**yclQ (Petrobactin-binding protein YclQ), Bacillus subtilis**

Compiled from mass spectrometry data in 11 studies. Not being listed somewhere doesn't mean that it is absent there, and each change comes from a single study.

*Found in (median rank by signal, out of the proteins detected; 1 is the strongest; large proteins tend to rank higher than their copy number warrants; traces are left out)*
- pellicle biofilm: #280 of 2500 (1 study)
- cultured cells: #350 of 1700 (6 studies, 210 to 740)
- spores: #840 of 1500 (2 studies, 500 to 1200)

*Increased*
- 20 h vs 8 h of biofilm growth — pellicle biofilm of Bacillus subtilis NCIB 3610 — 3x (n=3)
- 32 h vs 8 h of biofilm growth — pellicle biofilm of Bacillus subtilis NCIB 3610 — 2.5x (n=3)

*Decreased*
- subtilin-induced IsaA production (2 h) vs non-induced — cytosolic fraction of Bacillus subtilis 168 carrying pRAG3::isaA grown in LB medium — quantified only in non-induced (n=3)
- 1 mM diamide for 1 h vs untreated control — cytosolic proteins of Bacillus subtilis 168 trp+ grown in Belitsky minimal medium — 2.8x (n=3)
- 3% ethanol (60 min) vs untreated, in stressosome deletion strain — Bacillus subtilis PY79 cells with clean deletion of rsbRA-rsbS and all other stressosome components — 2x (n=3)
- 3% ethanol (60 min) vs untreated, in rsbRA/rsbS stop-codon strain — Bacillus subtilis PY79 cells with stop codons in rsbRA and rsbS and deletion of other stressosome components — 2.5x (n=3)